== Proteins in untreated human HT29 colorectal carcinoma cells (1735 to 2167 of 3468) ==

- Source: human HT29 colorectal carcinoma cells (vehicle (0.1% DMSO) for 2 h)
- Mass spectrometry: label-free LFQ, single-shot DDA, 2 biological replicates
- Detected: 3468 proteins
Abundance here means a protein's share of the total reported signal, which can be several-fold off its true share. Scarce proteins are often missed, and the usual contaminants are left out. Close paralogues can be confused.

Eukaryotic initiation factor 4A-II (EIF4A2): 45 ppm; Ornithine aminotransferase, mitochondrial (OAT): 44 ppm; U6 snRNA-associated Sm-like protein LSm2 (LSM2): 44 ppm; SWI/SNF-related matrix-associated actin-dependent regulator of chromatin subfamily A member 4 (SMARCA4): 44 ppm; Glycogen [starch] synthase, muscle (GYS1): 44 ppm; ATP-dependent DNA/RNA helicase DHX36 (DHX36): 44 ppm; Nuclear pore complex protein Nup88 (NUP88): 44 ppm; NADH dehydrogenase [ubiquinone] iron-sulfur protein 2, mitochondrial (NDUFS2): 44 ppm; DNA-directed RNA polymerase I subunit RPA34 (POLR1G): 44 ppm; Transformer-2 protein homolog alpha (TRA2A): 44 ppm; Transforming acidic coiled-coil-containing protein 3 (TACC3): 44 ppm; 2-iminobutanoate/2-iminopropanoate deaminase (RIDA): 44 ppm; Extended synaptotagmin-1 (ESYT1): 44 ppm; AT-rich interactive domain-containing protein 1A (ARID1A): 44 ppm.
Ubiquitin-like modifier-activating enzyme 5 (UBA5): 44 ppm; Synaptobrevin homolog YKT6 (YKT6): 44 ppm; Protein arginine N-methyltransferase 3 (PRMT3): 44 ppm; Mitochondrial import inner membrane translocase subunit Tim8 A (TIMM8A): 43 ppm; U3 small nucleolar RNA-associated protein 14 homolog A (UTP14A): 43 ppm; Exosome complex component RRP41 (EXOSC4): 43 ppm; Actin-related protein 2/3 complex subunit 1A (ARPC1A): 43 ppm; NEDD8-activating enzyme E1 catalytic subunit (UBA3): 43 ppm; Secretory carrier-associated membrane protein 2 (SCAMP2): 43 ppm; ER membrane protein complex subunit 8 (EMC8): 43 ppm; Centromere/kinetochore protein zw10 homolog (ZW10): 43 ppm; Cleavage stimulation factor subunit 3 (CSTF3): 43 ppm; EARP and GARP complex-interacting protein 1 (EIPR1): 43 ppm; Ras-related protein Rab-10 (RAB10): 43 ppm.
Large ribosomal subunit protein uL11m (MRPL11): 43 ppm; Protein RRP5 homolog (PDCD11): 43 ppm; U3 small nucleolar RNA-associated protein 4 homolog (UTP4): 43 ppm; Aminoacylase-1 (ACY1): 43 ppm; Polynucleotide 5'-hydroxyl-kinase NOL9 (NOL9): 43 ppm; Cofilin-2 (CFL2): 43 ppm; Nucleoporin p54 (NUP54): 43 ppm; Protein NDRG3 (NDRG3): 43 ppm; Putative lipid scramblase CLPTM1 (CLPTM1): 43 ppm; Kinesin-like protein KIF2A (KIF2A): 43 ppm; Methylthioribulose-1-phosphate dehydratase (APIP): 43 ppm; YLP motif-containing protein 1 (YLPM1): 43 ppm; DNA repair protein XRCC1 (XRCC1): 42 ppm; Hepatoma-derived growth factor-related protein 2 (HDGFL2): 42 ppm.
Caveolae-associated protein 1 (CAVIN1): 42 ppm; CAAX prenyl protease 1 homolog (ZMPSTE24): 42 ppm; Cytosolic iron-sulfur assembly component 2B (CIAO2B): 42 ppm; Alanine aminotransferase 2 (GPT2): 42 ppm; Ragulator complex protein LAMTOR1 (LAMTOR1): 42 ppm; Protein MAK16 homolog (MAK16): 42 ppm; Carnitine O-palmitoyltransferase 2, mitochondrial (CPT2): 42 ppm; Signal peptidase complex subunit 1 (SPCS1): 42 ppm; General transcription factor IIF subunit 1 (GTF2F1): 42 ppm; High mobility group nucleosome-binding domain-containing protein 3 (HMGN3): 42 ppm; Calcineurin subunit B type 1 (PPP3R1): 42 ppm; Protein LYRIC (MTDH): 42 ppm; N-terminal Xaa-Pro-Lys N-methyltransferase 1 (NTMT1): 42 ppm; Uroporphyrinogen decarboxylase (UROD): 42 ppm.
Mannose-6-phosphate isomerase (MPI): 42 ppm; Stromal cell-derived factor 2 (SDF2): 42 ppm; Cleavage and polyadenylation specificity factor subunit 1 (CPSF1): 42 ppm; ATP-binding cassette sub-family F member 3 (ABCF3): 41 ppm; Ribosome production factor 2 homolog (RPF2): 41 ppm; Trafficking protein particle complex subunit 3 (TRAPPC3): 41 ppm; RelA-associated inhibitor (PPP1R13L): 41 ppm; Kanadaptin (SLC4A1AP): 41 ppm; Protein Red (IK): 41 ppm; Succinate--CoA ligase [ADP-forming] subunit beta, mitochondrial (SUCLA2): 41 ppm; V-type proton ATPase subunit C 1 (ATP6V1C1): 41 ppm; Nucleolar protein 11 (NOL11): 41 ppm; ADP-ribosylation factor GTPase-activating protein 1 (ARFGAP1): 41 ppm; Peptidyl-tRNA hydrolase 2, mitochondrial (PTRH2): 41 ppm.
Protein scribble homolog (SCRIB): 41 ppm; Nucleobindin-1 (NUCB1): 41 ppm; Ras-related protein R-Ras2 (RRAS2): 40 ppm; Glycogen synthase kinase-3 beta (GSK3B): 40 ppm; RNA guanine-N7 methyltransferase activating subunit (RAMAC): 40 ppm; Cytochrome c oxidase subunit 2 (MT-CO2): 40 ppm; Protein-glutamine gamma-glutamyltransferase 2 (TGM2): 40 ppm; Ras-related protein Rab-35 (RAB35): 40 ppm; Symplekin (SYMPK): 40 ppm; Protein HTATIP2 (HTATIP2): 40 ppm; Integrin alpha-3 (ITGA3): 40 ppm; Adipocyte plasma membrane-associated protein (APMAP): 40 ppm; Transcriptional repressor p66-beta (GATAD2B): 40 ppm; Nucleoporin NUP35 (NUP35): 40 ppm.
THO complex subunit 5 (THOC5): 40 ppm; Microsomal glutathione S-transferase 1 (MGST1): 40 ppm; Signal recognition particle receptor subunit beta (SRPRB): 40 ppm; NADH dehydrogenase [ubiquinone] flavoprotein 2, mitochondrial (NDUFV2): 40 ppm; Pyrroline-5-carboxylate reductase 2 (PYCR2): 40 ppm; CXXC motif containing zinc binding protein (CZIB): 40 ppm; AP-3 complex subunit mu-1 (AP3M1): 40 ppm; Targeting protein for Xklp2 (TPX2): 40 ppm; TRAF family member-associated NF-kappa-B activator (TANK): 40 ppm; Ethylmalonyl-CoA decarboxylase (ECHDC1): 40 ppm; WD repeat-containing protein 74 (WDR74): 40 ppm; NADH dehydrogenase [ubiquinone] iron-sulfur protein 3, mitochondrial (NDUFS3): 40 ppm; Periodic tryptophan protein 1 homolog (PWP1): 40 ppm; Condensin complex subunit 3 (NCAPG): 40 ppm.
RNA-binding protein RO60 (RO60): 39 ppm; Ankyrin repeat domain-containing protein 17 (ANKRD17): 39 ppm; Transcription factor p65 (RELA): 39 ppm; Cytoplasmic dynein 1 light intermediate chain 2 (DYNC1LI2): 39 ppm; 5-hydroxymethyl-dUMP N-hydrolase (DNPH1): 39 ppm; Fanconi anemia group I protein (FANCI): 39 ppm; Prominin-1 (PROM1): 39 ppm; Ribonucleoprotein PTB-binding 1 (RAVER1): 39 ppm; Ensconsin (MAP7): 39 ppm; PITH domain-containing protein 1 (PITHD1): 39 ppm; Zinc finger CCCH domain-containing protein 11A (ZC3H11A): 39 ppm; Arf-GAP domain and FG repeat-containing protein 1 (AGFG1): 39 ppm; Derlin-1 (DERL1): 39 ppm; Complement decay-accelerating factor (CD55): 39 ppm.
NADH dehydrogenase [ubiquinone] iron-sulfur protein 6, mitochondrial (NDUFS6): 39 ppm; Synaptophysin-like protein 1 (SYPL1): 39 ppm; GTPase-activating protein and VPS9 domain-containing protein 1 (GAPVD1): 39 ppm; THO complex subunit 3 (THOC3): 39 ppm; Small ribosomal subunit protein mS27 (MRPS27): 38 ppm; Secretory carrier-associated membrane protein 3 (SCAMP3): 38 ppm; Fragile X messenger ribonucleoprotein 1 (FMR1): 38 ppm; RNA-binding protein 10 (RBM10): 38 ppm; Rabankyrin-5 (ANKFY1): 38 ppm; Protein phosphatase 1 regulatory subunit 14B (PPP1R14B): 38 ppm, detected in 1 of 2; IST1 homolog (IST1): 38 ppm; Sterol-4-alpha-carboxylate 3-dehydrogenase, decarboxylating (NSDHL): 38 ppm; Diablo IAP-binding mitochondrial protein (DIABLO): 38 ppm; Copper chaperone for superoxide dismutase (CCS): 38 ppm.
Kinesin-like protein KIF23 (KIF23): 38 ppm; Small ribosomal subunit protein mS40 (MRPS18B): 38 ppm; Large ribosomal subunit protein mL43 (MRPL43): 38 ppm; HBS1-like protein (HBS1L): 38 ppm; Serine/threonine-protein phosphatase 4 catalytic subunit (PPP4C): 38 ppm; Tubulin-specific chaperone D (TBCD): 38 ppm; Cancer-related nucleoside-triphosphatase (NTPCR): 38 ppm; DNA-directed RNA polymerase II subunit RPB3 (POLR2C): 37 ppm; Histone H1.10 (H1-10): 37 ppm; Replication factor C subunit 5 (RFC5): 37 ppm; Zinc finger protein-like 1 (ZFPL1): 37 ppm; Glutathione peroxidase 2 (GPX2): 37 ppm; ADP-ribosylation factor 5 (ARF5): 37 ppm; NudC domain-containing protein 2 (NUDCD2): 37 ppm.
ATP-dependent Clp protease proteolytic subunit, mitochondrial (CLPP): 37 ppm; Septin-8 (SEPTIN8): 37 ppm; Polymerase delta-interacting protein 3 (POLDIP3): 37 ppm; Protein LSM12 (LSM12): 37 ppm; Ribosomal RNA processing protein 1 homolog A (RRP1): 37 ppm; DNA-directed RNA polymerases I, II, and III subunit RPABC5 (POLR2L): 37 ppm; Protein transport protein Sec61 subunit alpha isoform 1 (SEC61A1): 37 ppm; Small ribosomal subunit protein bS16m (MRPS16): 37 ppm; Large ribosomal subunit protein uL14m (MRPL14): 37 ppm; Serine/threonine-protein kinase PAK 4 (PAK4): 37 ppm; H/ACA ribonucleoprotein complex subunit 3 (NOP10): 37 ppm; Arfaptin-2 (ARFIP2): 37 ppm; Glutamine amidotransferase-like class 1 domain-containing protein 3, mitochondrial (GATD3): 37 ppm; 2',3'-cyclic-nucleotide 3'-phosphodiesterase (CNP): 36 ppm.
Plastin-2 (LCP1): 36 ppm; COP9 signalosome complex subunit 8 (COPS8): 36 ppm; PIH1 domain-containing protein 1 (PIH1D1): 36 ppm; Flotillin-2 (FLOT2): 36 ppm; Signal recognition particle receptor subunit alpha (SRPRA): 36 ppm; Negative elongation factor E (NELFE): 36 ppm; THO complex subunit 1 (THOC1): 36 ppm; Alpha-parvin (PARVA): 36 ppm; TRAF2 and NCK-interacting protein kinase (TNIK): 36 ppm; Palmitoyl-protein thioesterase 1 (PPT1): 36 ppm; Serine palmitoyltransferase 2 (SPTLC2): 36 ppm; NADH dehydrogenase [ubiquinone] 1 alpha subcomplex subunit 10, mitochondrial (NDUFA10): 36 ppm; Phosphatidylinositol 5-phosphate 4-kinase type-2 gamma (PIP4K2C): 36 ppm; Neutral cholesterol ester hydrolase 1 (NCEH1): 36 ppm.
NADPH--cytochrome P450 reductase (POR): 36 ppm; Thioredoxin domain-containing protein 9 (TXNDC9): 36 ppm; PDZ domain-containing protein GIPC1 (GIPC1): 36 ppm; Ribosomal protein uL30-like (RPL7L1): 36 ppm; Neuroplastin (NPTN): 36 ppm; Polyadenylate-binding protein-interacting protein 1 (PAIP1): 36 ppm; Dynein axonemal assembly factor 5 (DNAAF5): 36 ppm; General transcription factor 3C polypeptide 4 (GTF3C4): 36 ppm; PRKC apoptosis WT1 regulator protein (PAWR): 36 ppm; Ataxin-2 (ATXN2): 35 ppm; MMS19 nucleotide excision repair protein homolog (MMS19): 35 ppm; GTPase KRas (KRAS): 35 ppm; Large ribosomal subunit protein uL4m (MRPL4): 35 ppm; LLGL scribble cell polarity complex component 2 (LLGL2): 35 ppm.
Protein phosphatase methylesterase 1 (PPME1): 35 ppm; Vacuolar protein sorting-associated protein 4A (VPS4A): 35 ppm; Replication factor C subunit 3 (RFC3): 35 ppm; Mitochondrial disaggregase (CLPB): 35 ppm; WD repeat-containing protein 75 (WDR75): 35 ppm; Nucleolar protein 14 (NOP14): 35 ppm; Guanidino acid hydrolase, mitochondrial (AGMAT): 35 ppm; Adenylate kinase 4, mitochondrial (AK4): 35 ppm; Small ribosomal subunit protein mS35 (MRPS35): 35 ppm; WD repeat-containing protein 3 (WDR3): 35 ppm; Protein BUD31 homolog (BUD31): 35 ppm; ESF1 homolog (ESF1): 35 ppm; NADH dehydrogenase [ubiquinone] flavoprotein 1, mitochondrial (NDUFV1): 35 ppm; Translation initiation factor eIF2B subunit beta (EIF2B2): 35 ppm, detected in 1 of 2.
Zinc finger CCCH domain-containing protein 4 (ZC3H4): 35 ppm; Chaperone Ric-8A (RIC8A): 35 ppm; ATPase GET3 (GET3): 35 ppm; m-AAA protease-interacting protein 1, mitochondrial (MAIP1): 34 ppm; Small ribosomal subunit protein mS23 (MRPS23): 34 ppm; Mothers against decapentaplegic homolog 3 (SMAD3): 34 ppm; Large ribosomal subunit protein mL65 (MRPS30): 34 ppm; Dolichyl-diphosphooligosaccharide--protein glycosyltransferase subunit STT3B (STT3B): 34 ppm; Activating signal cointegrator 1 complex subunit 3 (ASCC3): 34 ppm; Phosphatidylinositol-binding clathrin assembly protein (PICALM): 34 ppm; Something about silencing protein 10 (UTP3): 34 ppm; Helicase MOV-10 (MOV10): 34 ppm; Large ribosomal subunit protein mL48 (MRPL48): 34 ppm; Lymphoid-specific helicase (HELLS): 34 ppm.
AP-3 complex subunit delta-1 (AP3D1): 34 ppm; Polypeptide N-acetylgalactosaminyltransferase 3 (GALNT3): 34 ppm; Nucleoredoxin (NXN): 34 ppm; ER membrane protein complex subunit 2 (EMC2): 34 ppm; Protein FAM98A (FAM98A): 34 ppm; Dynamin-1 (DNM1): 34 ppm; Tropomyosin alpha-1 chain (TPM1): 34 ppm; Isochorismatase domain-containing protein 1 (ISOC1): 34 ppm; 26S proteasome non-ATPase regulatory subunit 9 (PSMD9): 34 ppm; SWI/SNF complex subunit SMARCC2 (SMARCC2): 34 ppm; Anion exchange protein 2 (SLC4A2): 34 ppm; V-type proton ATPase subunit G 1 (ATP6V1G1): 33 ppm; 4'-phosphopantetheine phosphatase (PANK4): 33 ppm; Large ribosomal subunit protein mL38 (MRPL38): 33 ppm.
Protein FAM107B (FAM107B): 33 ppm; Heterogeneous nuclear ribonucleoprotein L-like (HNRNPLL): 33 ppm; Probable ATP-dependent RNA helicase DDX10 (DDX10): 33 ppm; Nuclear pore complex protein Nup107 (NUP107): 33 ppm; Cytochrome b-c1 complex subunit 9 (UQCR10): 33 ppm; Ester hydrolase C11orf54 (C11orf54): 33 ppm; Beta-arrestin-1 (ARRB1): 33 ppm; Migration and invasion enhancer 1 (MIEN1): 33 ppm; Striatin-4 (STRN4): 33 ppm; SUZ RNA-binding domain-containing (SZRD1): 33 ppm; Phosphoenolpyruvate carboxykinase [GTP], mitochondrial (PCK2): 33 ppm; Kinectin (KTN1): 33 ppm; Tax1-binding protein 3 (TAX1BP3): 33 ppm; E3 ubiquitin-protein ligase TRIM33 (TRIM33): 33 ppm.
RNA-binding protein 26 (RBM26): 33 ppm; Methylcrotonoyl-CoA carboxylase subunit alpha, mitochondrial (MCCC1): 33 ppm; Replication protein A 14 kDa subunit (RPA3): 33 ppm; Golgi to ER traffic protein 4 homolog (GET4): 33 ppm; ADP-ribosylation factor-like protein 8A (ARL8A): 33 ppm; U6 snRNA-associated Sm-like protein LSm8 (LSM8): 33 ppm; Thioredoxin reductase 2, mitochondrial (TXNRD2): 33 ppm; Midasin (MDN1): 33 ppm; Periodic tryptophan protein 2 homolog (PWP2): 33 ppm; Cleavage and polyadenylation specificity factor subunit 7 (CPSF7): 33 ppm, detected in 1 of 2; Disintegrin and metalloproteinase domain-containing protein 9 (ADAM9): 33 ppm; Integrin beta-5 (ITGB5): 33 ppm; Acylglycerol kinase, mitochondrial (AGK): 33 ppm; Peptidyl-prolyl cis-trans isomerase G (PPIG): 33 ppm.
AP-2 complex subunit sigma (AP2S1): 33 ppm; Heme-binding protein 2 (HEBP2): 32 ppm; Pre-mRNA 3'-end-processing factor FIP1 (FIP1L1): 32 ppm; Protein phosphatase 1B (PPM1B): 32 ppm; Lysine-specific demethylase 3B (KDM3B): 32 ppm; FAS-associated factor 2 (FAF2): 32 ppm; Charged multivesicular body protein 5 (CHMP5): 32 ppm; Transmembrane 9 superfamily member 4 (TM9SF4): 32 ppm; Heat shock 70 kDa protein 14 (HSPA14): 32 ppm; Charged multivesicular body protein 2a (CHMP2A): 32 ppm; Proteasome inhibitor PI31 subunit (PSMF1): 32 ppm; Anaphase-promoting complex subunit 7 (ANAPC7): 32 ppm; Ubiquitin-fold modifier-conjugating enzyme 1 (UFC1): 32 ppm; Casein kinase I isoform alpha (CSNK1A1): 32 ppm.
Signal peptidase complex subunit 3 (SPCS3): 32 ppm; Transcription factor BTF3 homolog 4 (BTF3L4): 32 ppm; Condensin complex subunit 2 (NCAPH): 32 ppm; Vacuolar protein sorting-associated protein 16 homolog (VPS16): 32 ppm, detected in 1 of 2; NADH dehydrogenase [ubiquinone] 1 alpha subcomplex subunit 9, mitochondrial (NDUFA9): 32 ppm; Protein pelota homolog (PELO): 32 ppm; Microtubule-actin cross-linking factor 1, isoforms 1/2/3/4/5 (MACF1): 32 ppm; Histone-arginine methyltransferase CARM1 (CARM1): 32 ppm; Stromal cell-derived factor 2-like protein 1 (SDF2L1): 32 ppm; Gem-associated protein 4 (GEMIN4): 31 ppm; Integrin-linked kinase-associated serine/threonine phosphatase 2C (ILKAP): 31 ppm; E3 ubiquitin-protein ligase BRE1A (RNF20): 31 ppm; Small ribosomal subunit protein mS29 (DAP3): 31 ppm; DCN1-like protein 1 (DCUN1D1): 31 ppm.
N-alpha-acetyltransferase 16, NatA auxiliary subunit (NAA16): 31 ppm, detected in 1 of 2; Lymphokine-activated killer T-cell-originated protein kinase (PBK): 31 ppm; Guanine nucleotide-binding protein-like 1 (GNL1): 31 ppm; 60S ribosome subunit biogenesis protein NIP7 homolog (NIP7): 31 ppm; ADP-ribosylation factor-like protein 1 (ARL1): 31 ppm; Programmed cell death protein 2-like (PDCD2L): 31 ppm; Selenide, water dikinase 1 (SEPHS1): 31 ppm; Kinesin-like protein KIF11 (KIF11): 31 ppm; Phosphoribosyl pyrophosphate synthase-associated protein 1 (PRPSAP1): 31 ppm; Chromatin assembly factor 1 subunit B (CHAF1B): 31 ppm; Exosome complex component 10 (EXOSC10): 31 ppm; Queuosine 5'-phosphate N-glycosylase/hydrolase (QNG1): 31 ppm; Syntaxin-binding protein 2 (STXBP2): 31 ppm; Exosome complex component MTR3 (EXOSC6): 31 ppm.
Mitochondrial Rho GTPase 2 (RHOT2): 31 ppm; Utrophin (UTRN): 30 ppm; Serine/threonine-protein kinase PRP4 homolog (PRP4K): 30 ppm; Thymocyte nuclear protein 1 (THYN1): 30 ppm; Ribonuclease T2 (RNASET2): 30 ppm; Membrane cofactor protein (CD46): 30 ppm; Sorting and assembly machinery component 50 homolog (SAMM50): 30 ppm; Exosome complex component RRP46 (EXOSC5): 30 ppm; DNA-3-methyladenine glycosylase (MPG): 30 ppm; Anillin (ANLN): 30 ppm; Peptidyl-prolyl cis-trans isomerase FKBP9 (FKBP9): 30 ppm; Large ribosomal subunit protein mL39 (MRPL39): 30 ppm; Chromatin accessibility complex protein 1 (CHRAC1): 30 ppm; GTP cyclohydrolase 1 feedback regulatory protein (GCHFR): 30 ppm.
Zinc finger CCCH domain-containing protein 18 (ZC3H18): 30 ppm; Ubiquitin-like protein 5 (UBL5): 30 ppm; Large ribosomal subunit protein bL19m (MRPL19): 30 ppm; Clathrin light chain B (CLTB): 30 ppm; Envoplakin (EVPL): 30 ppm; Tyrosine-protein phosphatase non-receptor type 1 (PTPN1): 30 ppm; E3 ubiquitin-protein ligase RNF126 (RNF126): 30 ppm; Exosome complex component RRP4 (EXOSC2): 30 ppm; Tetratricopeptide repeat protein 27 (TTC27): 30 ppm; Epithelial splicing regulatory protein 1 (ESRP1): 30 ppm; General transcription factor 3C polypeptide 1 (GTF3C1): 30 ppm; Protein FAM3C (FAM3C): 30 ppm; COP9 signalosome complex subunit 7a (COPS7A): 30 ppm; RNA-binding protein FXR2 (FXR2): 30 ppm.
Adenosine 5'-monophosphoramidase HINT2 (HINT2): 30 ppm; G patch domain-containing protein 4 (GPATCH4): 29 ppm; 2'-5'-oligoadenylate synthase-like protein (OASL): 29 ppm; Very-long-chain 3-oxoacyl-CoA reductase (HSD17B12): 29 ppm; BAG family molecular chaperone regulator 3 (BAG3): 29 ppm; Cyclin-G-associated kinase (GAK): 29 ppm; 3-hydroxyisobutyryl-CoA hydrolase, mitochondrial (HIBCH): 29 ppm; SWI/SNF-related matrix-associated actin-dependent regulator of chromatin subfamily B member 1 (SMARCB1): 29 ppm; Xaa-Arg dipeptidase (PM20D2): 29 ppm; Pseudouridylate synthase 1 homolog (PUS1): 29 ppm; Ubiquitin-conjugating enzyme E2 Z (UBE2Z): 29 ppm; Transcriptional coactivator YAP1 (YAP1): 29 ppm; Nucleoporin NUP188 (NUP188): 29 ppm; Signal peptidase complex subunit 2 (SPCS2): 29 ppm.
Pleckstrin homology-like domain family A member 2 (PHLDA2): 29 ppm; Cullin-4A (CUL4A): 29 ppm; Gamma-adducin (ADD3): 29 ppm; Prostaglandin reductase 1 (PTGR1): 29 ppm; Nuclear receptor coactivator 5 (NCOA5): 29 ppm; Abl interactor 1 (ABI1): 29 ppm; Methylated-DNA--protein-cysteine methyltransferase (MGMT): 29 ppm; DnaJ homolog subfamily A member 3, mitochondrial (DNAJA3): 29 ppm; Glutamate--cysteine ligase regulatory subunit (GCLM): 28 ppm; Protein kinase C iota type (PRKCI): 28 ppm; Prostaglandin E synthase 2 (PTGES2): 28 ppm; Golgin subfamily A member 2 (GOLGA2): 28 ppm; Alcohol dehydrogenase 1C (ADH1C/ADH1B): 28 ppm; Translation initiation factor eIF2B subunit epsilon (EIF2B5): 28 ppm.
Probable ATP-dependent RNA helicase DDX20 (DDX20): 28 ppm; TRPM8 channel-associated factor 1 (TCAF1): 28 ppm; Signal peptidase complex catalytic subunit SEC11A (SEC11A): 28 ppm; SAP30-binding protein (SAP30BP): 28 ppm; Integrator complex subunit 13 (INTS13): 28 ppm; Glutamine amidotransferase-like class 1 domain-containing protein 1 (GATD1): 28 ppm; Tetraspanin-8 (TSPAN8): 28 ppm, detected in 1 of 2; Serine/threonine-protein phosphatase 2A 56 kDa regulatory subunit delta isoform (PPP2R5D): 28 ppm; sn-1-specific diacylglycerol lipase ABHD11 (ABHD11): 28 ppm; Lanosterol synthase (LSS): 28 ppm; Protein IWS1 homolog (IWS1): 28 ppm; Heparan sulfate 2-O-sulfotransferase 1 (HS2ST1): 28 ppm; E3 ubiquitin-protein ligase TRIP12 (TRIP12): 28 ppm; Actin-histidine N-methyltransferase (SETD3): 28 ppm.
Iron-responsive element-binding protein 2 (IREB2): 28 ppm; DDB1- and CUL4-associated factor 7 (DCAF7): 28 ppm; E3 ubiquitin-protein ligase RING2 (RNF2): 28 ppm; N-terminal kinase-like protein (SCYL1): 28 ppm; Cytosolic Fe-S cluster assembly factor NUBP1 (NUBP1): 28 ppm; Exosome complex component RRP45 (EXOSC9): 28 ppm; A-kinase anchor protein 1, mitochondrial (AKAP1): 27 ppm; Adipose-secreted signaling protein (ADISSP): 27 ppm; Thioredoxin, mitochondrial (TXN2): 27 ppm; Aladin (AAAS): 27 ppm; Signal recognition particle subunit SRP54 (SRP54): 27 ppm; Probable ribosome biogenesis protein RLP24 (RSL24D1): 27 ppm; RNA polymerase II-associated factor 1 homolog (PAF1): 27 ppm; 2',5'-phosphodiesterase 12 (PDE12): 27 ppm.
Plexin-B2 (PLXNB2): 27 ppm; THO complex subunit 6 (THOC6): 27 ppm; Nucleolar GTP-binding protein 2 (GNL2): 27 ppm; Melanoma-associated antigen D2 (MAGED2): 27 ppm; AP-1 complex subunit sigma-1A (AP1S1): 27 ppm; E3 ubiquitin-protein ligase NEDD4-like (NEDD4L): 27 ppm; Transducin beta-like protein 2 (TBL2): 27 ppm; Putative divalent cation/proton antiporter TMEM165 (TMEM165): 27 ppm; Large ribosomal subunit protein uL16m (MRPL16): 27 ppm; Transcriptional repressor protein YY1 (YY1): 27 ppm; Glutaredoxin-related protein 5, mitochondrial (GLRX5): 27 ppm; Exosome complex component RRP40 (EXOSC3): 27 ppm; Transmembrane protein 33 (TMEM33): 27 ppm; Delta-1-pyrroline-5-carboxylate dehydrogenase, mitochondrial (ALDH4A1): 27 ppm.
Large ribosomal subunit protein uL24m (MRPL24): 26 ppm; AP-2 complex subunit alpha-2 (AP2A2): 26 ppm; Signal transducing adapter molecule 1 (STAM): 26 ppm; Mitochondrial intermediate peptidase (MIPEP): 26 ppm; Nuclear RNA export factor 1 (NXF1): 26 ppm; GTP-binding protein Rheb (RHEB): 26 ppm, detected in 1 of 2; Nuclear pore membrane glycoprotein 210 (NUP210): 26 ppm; Hepatocyte growth factor-regulated tyrosine kinase substrate (HGS): 26 ppm; Large ribosomal subunit protein bL17m (MRPL17): 26 ppm; DNA polymerase delta subunit 2 (POLD2): 26 ppm; Large ribosomal subunit protein uL29m (MRPL47): 26 ppm; E3 ubiquitin-protein ligase UBR5 (UBR5): 26 ppm; Tyrosine-protein phosphatase non-receptor type 23 (PTPN23): 26 ppm; U3 small nucleolar RNA-associated protein 6 homolog (UTP6): 26 ppm.
NADH dehydrogenase [ubiquinone] 1 alpha subcomplex subunit 5 (NDUFA5): 26 ppm, detected in 1 of 2; ATP synthase F(0) complex subunit e, mitochondrial (ATP5ME): 26 ppm; Large subunit GTPase 1 homolog (LSG1): 26 ppm; DNA-directed RNA polymerases I, II, and III subunit RPABC1 (POLR2E): 26 ppm; Serine/threonine-protein kinase MARK2 (MARK2): 26 ppm; WD repeat-containing protein 82 (WDR82): 26 ppm; Cytochrome c oxidase assembly factor 3 homolog, mitochondrial (COA3): 26 ppm; Small COPII coat GTPase SAR1B (SAR1B): 26 ppm; Polycomb protein SUZ12 (SUZ12): 26 ppm; Polycomb protein EED (EED): 26 ppm; La-related protein 4B (LARP4B): 26 ppm; Exosome complex component CSL4 (EXOSC1): 26 ppm; Alpha- and gamma-adaptin-binding protein p34 (AAGAB): 26 ppm; Inactive C-alpha-formylglycine-generating enzyme 2 (SUMF2): 26 ppm.
Chromatin target of PRMT1 protein (CHTOP): 26 ppm, detected in 1 of 2; Armadillo repeat-containing protein 6 (ARMC6): 26 ppm; ATP synthase F(0) complex subunit 8 (MT-ATP8): 26 ppm; Endophilin-B2 (SH3GLB2): 25 ppm; Protein PRRC1 (PRRC1): 25 ppm; Double-strand break repair protein MRE11 (MRE11): 25 ppm; CWF19-like protein 1 (CWF19L1): 25 ppm; Kinetochore protein Spc24 (SPC24): 25 ppm; E3 ubiquitin-protein ligase RNF114 (RNF114): 25 ppm; Metaxin-2 (MTX2): 25 ppm; Exportin-T (XPOT): 25 ppm; Cullin-4B (CUL4B): 25 ppm; Aldehyde dehydrogenase X, mitochondrial (ALDH1B1): 25 ppm.